## F44E2.4 Uncharacterized protein F44E2.4, Caenorhabditis elegans

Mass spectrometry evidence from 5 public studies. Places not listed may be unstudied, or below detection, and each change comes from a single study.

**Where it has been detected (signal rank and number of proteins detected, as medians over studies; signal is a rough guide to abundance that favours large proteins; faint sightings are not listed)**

L4 larva; no. 1700 of 6000 (1 study)
larva; no. 1400 of 3300 (1 study)
young adult; no. 2300 of 4900 (1 study)

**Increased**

ncl-1 RNAi vs control RNAi at adult day 6 [whole adult Caenorhabditis elegans worms fed E. coli HT115]: 2.1x (n=5)

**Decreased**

cisplatin (300 ug/ml, 6 h) vs untreated [1-day-old adult Caenorhabditis elegans wild-type worms]: 3.5x (n=4)